## LDHB (L-lactate dehydrogenase) in Canis lupus

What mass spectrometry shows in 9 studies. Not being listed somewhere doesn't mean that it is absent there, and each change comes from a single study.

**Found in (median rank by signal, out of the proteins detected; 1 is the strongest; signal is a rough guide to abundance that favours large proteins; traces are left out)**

• endothelial colony-forming cells [#220 of 7200 (1 study)]
• SI-6 cells (Canis lupus familiaris with Influenza A virus) [#160 of 1300 (1 study)]
• MDCK cells (Canis lupus familiaris with Influenza A virus) [#180 of 1300 (1 study)]
• cerebrospinal fluid [#210 of 1000 (1 study)]
• mammary tumor [#1100 of 2000 (1 study)]

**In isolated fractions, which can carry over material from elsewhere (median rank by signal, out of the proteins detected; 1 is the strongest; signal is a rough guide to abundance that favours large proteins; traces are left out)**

• cerebrospinal fluid, extracellular vesicles [#54 of 1300 (1 study)]
• adipose-derived mesenchymal stem cells, culture medium [#100 of 580 (2 studies, 80 to 120)]
• MDCK cells, extracellular vesicles [#150 of 570 (1 study)]
• cerebrospinal fluid, SEC fraction 4 [#220 of 1100 (1 study)]
• dog uterine stromal cells, extracellular vesicles [#350 of 2200 (1 study)]
• duodenum, mucus [#520 of 3300 (1 study)]
• cerebrospinal fluid, SEC fraction 5 [#330 of 1200 (1 study)]
• jejunum, mucus [#570 of 3500 (1 study)]
• proximal colon, mucus [#590 of 3200 (1 study)]
• cecum, mucus [#600 of 2700 (1 study)]
• distal colon, mucus [#730 of 3600 (1 study)]
• ileum, mucus [#710 of 3100 (1 study)]

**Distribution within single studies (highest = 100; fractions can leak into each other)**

• fractions of cerebrospinal fluid: extracellular vesicles 100, whole 14, SEC fraction 4 7, depleted of abundant proteins 4, down to SEC fraction 5 4

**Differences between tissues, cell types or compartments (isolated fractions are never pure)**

• pooled cerebrospinal fluid from dogs; SEC fraction 3 (EV-enriched) vs intact CSF: 7.3× higher (n=3)
• pooled cerebrospinal fluid from dogs; SEC fraction 3 vs SEC fraction 4: 7.2× higher (n=3)
• pooled cerebrospinal fluid from dogs; SEC fraction 3 vs SEC fraction 5: 18× higher (n=3)